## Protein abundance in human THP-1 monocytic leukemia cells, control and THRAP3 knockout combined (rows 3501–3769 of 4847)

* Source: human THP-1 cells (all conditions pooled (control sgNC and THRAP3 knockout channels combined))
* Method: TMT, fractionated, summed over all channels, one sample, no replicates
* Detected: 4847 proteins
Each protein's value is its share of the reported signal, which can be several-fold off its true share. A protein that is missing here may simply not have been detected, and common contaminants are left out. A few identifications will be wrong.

3501. A8K3Y8 – Protein MEMO1; 12 ppm
3502. PLPPR3; 12 ppm
3503. FAM111A; 11 ppm
3504. SUMF1; 11 ppm
3505. TGFB1; 11 ppm
3506. KIF18B; 11 ppm
3507. LRBA; 11 ppm
3508. B4DJT9 – Amyloid-beta A4 protein; 11 ppm
3509. MRPL41; 11 ppm
3510. B7Z3K1 – cDNA FLJ51973; 11 ppm
3511. CIZ1; 11 ppm
3512. ATP11B; 11 ppm
3513. NEU1; 11 ppm
3514. TCAF1; 11 ppm
3515. EFR3A; 11 ppm
3516. CHP; 11 ppm
3517. ZNF316; 11 ppm
3518. SYT-SSX1; 11 ppm
3519. ELAC2; 11 ppm
3520. RAB33A; 11 ppm
3521. A8K4T6 – 26S proteasome non-ATPase regulatory subunit 5; 11 ppm
3522. KYNU; 11 ppm
3523. ARID4A; 11 ppm
3524. B3KW34 – cDNA FLJ42071 fis, clone SYNOV2014157, highly similar to Protein YIPF5; 11 ppm
3525. TIMM21; 11 ppm
3526. WDR24; 11 ppm
3527. ADK; 11 ppm
3528. NDUFA8; 11 ppm
3529. B4E1E2 – Hepatocyte growth factor-regulated tyrosine kinase substrate; 11 ppm
3530. B4DHV8 – Alpha-1,3-glucosyltransferase; 11 ppm
3531. BCL2; 11 ppm
3532. DNAAF5; 11 ppm
3533. UQCR10; 11 ppm
3534. GABARAPL2; 11 ppm
3535. ISCA2; 11 ppm
3536. B4DSL6 – cDNA FLJ57190, highly similar to Actin-binding protein anillin; 11 ppm
3537. XRN1; 11 ppm
3538. KMT2D; 11 ppm
3539. ARFGEF2; 11 ppm
3540. COPS6; 11 ppm
3541. OXA1L; 11 ppm
3542. XPNPEP3; 11 ppm
3543. HACL1; 11 ppm
3544. ABT1; 11 ppm
3545. RMND1; 11 ppm
3546. PTGR1; 11 ppm
3547. AAMP; 11 ppm
3548. AF-4; 11 ppm
3549. KDM5A; 11 ppm
3550. A0A384NY44 – Beta-1,4-galactosyltransferase; 11 ppm
3551. ADCK4; 11 ppm
3552. B4DHL1 – cDNA FLJ56078, highly similar to Suppressor of hairy wing homolog 4; 11 ppm
3553. WBP2; 11 ppm
3554. PMF1; 11 ppm
3555. IPO8; 11 ppm
3556. A8K9K8 – rRNA adenine N(6)-methyltransferase; 11 ppm
3557. RASA4; 11 ppm
3558. KIAA0863; 11 ppm
3559. GDAP2; 11 ppm
3560. PLEK; 11 ppm
3561. NAA50; 11 ppm
3562. B4DTB8 – Sorting nexin-17; 11 ppm
3563. Q86VU2 – non-specific serine/threonine protein kinase; 11 ppm
3564. SDSL; 11 ppm
3565. ACO1; 11 ppm
3566. BANP; 11 ppm
3567. MAPRE2; 11 ppm
3568. Q5GJ64 – DNA mismatch repair protein MLH1; 11 ppm
3569. KIAA0930; 11 ppm
3570. FUCA2; 11 ppm
3571. USP11; 11 ppm
3572. GABPB2; 11 ppm
3573. JMJD6; 11 ppm
3574. DKFZP566F2124; 11 ppm
3575. MBTD1; 11 ppm
3576. LMBRD2; 11 ppm
3577. Q71VH6 – 1-acyl-sn-glycerol-3-phosphate acyltransferase; 11 ppm
3578. ADPRS; 11 ppm
3579. CIAPIN1; 11 ppm
3580. NCOA2; 10 ppm
3581. ADCY7; 10 ppm
3582. DGKE; 10 ppm
3583. UFSP2; 10 ppm
3584. B7Z6G2 – cDNA FLJ56152, highly similar to Rho guanine nucleotide exchange factor 7; 10 ppm
3585. HAGH; 10 ppm
3586. MPC2; 10 ppm
3587. SPATA5; 10 ppm
3588. A0A1U9X8J2 – Superkiller complex protein 2; 10 ppm
3589. MAPK14; 10 ppm
3590. MTMR14; 10 ppm
3591. ZGPAT; 10 ppm
3592. CUL5; 10 ppm
3593. C3; 10 ppm
3594. MRPS28; 10 ppm
3595. PAPD5; 10 ppm
3596. TCEAL5; 10 ppm
3597. HSD17B7; 10 ppm
3598. RPL26L1; 10 ppm
3599. COX7A2L; 10 ppm
3600. MBD4; 10 ppm
3601. MDM1; 10 ppm
3602. GMIP; 10 ppm
3603. GAS6; 10 ppm
3604. MCOLN2; 10 ppm
3605. SLC39A11; 10 ppm
3606. CASP8; 10 ppm
3607. HAUS8; 10 ppm
3608. PIK3CD; 10 ppm
3609. PTPN12; 10 ppm
3610. SHTN1; 10 ppm
3611. B3KM89 – cDNA FLJ10528 fis, clone NT2RP2000943, highly similar to Protein transport protein Sec24D; 10 ppm
3612. B4DYP5 – cDNA FLJ54725, highly similar to Ankyrin repeat domain-containing protein 13; 10 ppm
3613. ALKBH5; 10 ppm
3614. UBA5; 10 ppm
3615. PSMG1; 10 ppm
3616. VPS41; 10 ppm
3617. GPCR; 10 ppm
3618. B2R8U0 – cDNA, FLJ94063, highly similar to Homo sapiens activating transcription factor 7 (ATF7), mRNA; 10 ppm
3619. SDR39U1; 10 ppm
3620. TMEM38B; 10 ppm
3621. LUZP1; 10 ppm
3622. Q59FR8 – Galectin; 10 ppm
3623. ZNF568; 10 ppm
3624. TACC3; 9.9 ppm
3625. ABCF3; 9.9 ppm
3626. A0A3B3ISV5 – Leucine-rich repeat-containing protein 57; 9.9 ppm
3627. CCR1; 9.9 ppm
3628. APAF1; 9.9 ppm
3629. KIAA1033; 9.9 ppm
3630. KGD4; 9.9 ppm
3631. RAB29; 9.9 ppm
3632. COPZ1; 9.9 ppm
3633. CHMP1A; 9.9 ppm
3634. NAIP; 9.8 ppm
3635. TAF7; 9.8 ppm
3636. ARPC5L; 9.8 ppm
3637. GPALPP1; 9.8 ppm
3638. GCLM; 9.8 ppm
3639. UPF3B; 9.8 ppm
3640. RGPD6; 9.8 ppm
3641. TBC1D9B; 9.8 ppm
3642. ERI3; 9.7 ppm
3643. FLJ20643; 9.7 ppm
3644. NSFL1C; 9.7 ppm
3645. EIPR1; 9.7 ppm
3646. B2RBI2 – cDNA, FLJ95525, highly similar to Homo sapiens synapse associated protein 1, SAP47 homolog (Drosophila) (SYAP1), mRNA; 9.7 ppm
3647. B4DZF1 – cDNA FLJ56541, highly similar to Ubiquilin-2; 9.7 ppm
3648. B4E2V8 – cDNA FLJ54256, highly similar to Cytohesin-4; 9.7 ppm
3649. GET4; 9.7 ppm
3650. STX8; 9.7 ppm
3651. BIRC6; 9.7 ppm
3652. EXOC5; 9.7 ppm
3653. EXOC8; 9.6 ppm
3654. MED25; 9.6 ppm
3655. ABCC4; 9.6 ppm
3656. COG4; 9.6 ppm
3657. PHF8; 9.6 ppm
3658. B7Z7F5 – Endoplasmic reticulum junction formation protein lunapark; 9.6 ppm
3659. F10; 9.6 ppm
3660. TSSC4; 9.5 ppm
3661. B7Z7X3 – Microsomal triglyceride transfer protein large subunit; 9.5 ppm
3662. PTER; 9.5 ppm
3663. CASP3; 9.5 ppm
3664. TKFC; 9.5 ppm
3665. B4E228 – cDNA FLJ53294; 9.5 ppm
3666. Q6ZWH1 – BRISC and BRCA1-A complex member 2; 9.4 ppm
3667. CCDC25; 9.4 ppm
3668. GEMIN4; 9.4 ppm
3669. MCAT; 9.4 ppm
3670. GPHN; 9.4 ppm
3671. STAT5A; 9.4 ppm
3672. FNDC3A; 9.4 ppm
3673. PLEKHO2; 9.4 ppm
3674. ENOPH1; 9.4 ppm
3675. BAG1; 9.4 ppm
3676. STX12; 9.4 ppm
3677. NARS2; 9.3 ppm
3678. Q8NA80 – YTH domain-containing family protein; 9.3 ppm
3679. CD58; 9.3 ppm
3680. ND1; 9.3 ppm
3681. REEP4; 9.3 ppm
3682. B2RB47 – AMP deaminase; 9.3 ppm
3683. WBSCR22; 9.3 ppm
3684. FOSL2; 9.3 ppm
3685. MAGED2; 9.3 ppm
3686. UCK2; 9.2 ppm
3687. MIPEP; 9.2 ppm
3688. IFI27; 9.2 ppm
3689. GET3; 9.2 ppm
3690. TMEM63B; 9.2 ppm
3691. NAT1; 9.1 ppm
3692. EPN1; 9.1 ppm
3693. SERPINB6; 9.1 ppm
3694. B7Z229 – RBR-type E3 ubiquitin transferase; 9.1 ppm
3695. VPS11; 9.1 ppm
3696. MSI2; 9 ppm
3697. B3KX86 – cDNA FLJ44973 fis, clone BRAWH3001638, highly similar to Sentrin-specific protease 6; 9 ppm
3698. CHMP2A; 9 ppm
3699. AP1S2; 9 ppm
3700. GINS4; 9 ppm
3701. NIT1; 9 ppm
3702. NDUFA3; 9 ppm
3703. ZHX1; 8.9 ppm
3704. ERGIC1; 8.9 ppm
3705. ZDHHC3; 8.9 ppm
3706. PPP3CC; 8.9 ppm
3707. USE1; 8.8 ppm
3708. ORC4; 8.8 ppm
3709. A8K8J5 – cDNA FLJ76437, highly similar to Homo sapiens cell division cycle 2-like 6 (CDK8-like) (CDC2L6), mRNA; 8.8 ppm
3710. PYCR3; 8.8 ppm
3711. DPY19L4; 8.8 ppm
3712. ST3GAL4; 8.8 ppm
3713. RPS6KA1; 8.8 ppm
3714. NME6; 8.7 ppm
3715. TAF3; 8.7 ppm
3716. KIAA1267; 8.7 ppm
3717. IRS2; 8.7 ppm
3718. BOLA2; 8.7 ppm
3719. DOK3; 8.7 ppm
3720. TGFBI; 8.7 ppm
3721. A0A140VK39 – Protein phosphatase methylesterase 1; 8.7 ppm
3722. MRI1; 8.7 ppm
3723. TRMT6; 8.7 ppm
3724. TAF5L; 8.6 ppm
3725. PTGS1; 8.6 ppm
3726. SLC38A2; 8.6 ppm
3727. KDSR; 8.6 ppm
3728. B3KMR6 – cDNA FLJ12440 fis, clone NT2RM1000131, highly similar to Homo sapiens transmembrane protein 63A (TMEM63A), mRNA; 8.6 ppm
3729. MRM3; 8.6 ppm
3730. RCOR2; 8.6 ppm
3731. UBAP2; 8.6 ppm
3732. B4E1E7 – cDNA FLJ54319, highly similar to Centrosomal protein of 152 kDa; 8.6 ppm
3733. TMED8; 8.6 ppm
3734. KNTC1; 8.6 ppm
3735. EML3; 8.5 ppm
3736. YEATS2; 8.5 ppm
3737. C13orf1; 8.5 ppm
3738. PDLIM2; 8.5 ppm
3739. LILRA2; 8.5 ppm
3740. ZNF318; 8.5 ppm
3741. CCNL1; 8.5 ppm
3742. B4DZ55 – dolichyl-phosphate-mannose--protein mannosyltransferase; 8.5 ppm
3743. POLR3A; 8.5 ppm
3744. STAMBP; 8.4 ppm
3745. HTRA2; 8.4 ppm
3746. F13A1; 8.4 ppm
3747. C2CD2L; 8.4 ppm
3748. BAG4; 8.4 ppm
3749. IKBKAP; 8.4 ppm
3750. SPRYD4; 8.4 ppm
3751. DDX28; 8.4 ppm
3752. KIF14; 8.4 ppm
3753. RAB4B; 8.4 ppm
3754. NDUFA5; 8.4 ppm
3755. IFIT2; 8.4 ppm
3756. COX7C; 8.3 ppm
3757. CES3; 8.3 ppm
3758. B4DPL3 – cDNA FLJ55171, highly similar to Transcription factor EB; 8.3 ppm
3759. A8K4U4 – Striatin-interacting protein 1; 8.3 ppm
3760. TTC7A; 8.3 ppm
3761. CAND2; 8.3 ppm
3762. NFYB; 8.3 ppm
3763. PIGA; 8.3 ppm
3764. B2RAP9 – Interleukin-1 receptor-associated kinase 4; 8.3 ppm
3765. TRIM32; 8.2 ppm
3766. FNDC3B; 8.2 ppm
3767. PSMD10; 8.2 ppm
3768. CDKN2C; 8.2 ppm
3769. TFB1M; 8.2 ppm